Chlorocebus sabaeus A0A0D9S9Q0, Small ribosomal subunit protein bS16m

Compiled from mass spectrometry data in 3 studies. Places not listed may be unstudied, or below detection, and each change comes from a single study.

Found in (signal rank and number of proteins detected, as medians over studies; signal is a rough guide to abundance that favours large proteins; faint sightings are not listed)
COS-7 cells  rank 1300 of 7900 (1 study)
Vero E6 cells  rank 1600 of 6100 (1 study)
Vero E6 cells (Chlorocebus sabaeus with Severe acute respiratory syndrome coronavirus 2)  rank 1800 of 5300 (2 studies, 1500 to 2200)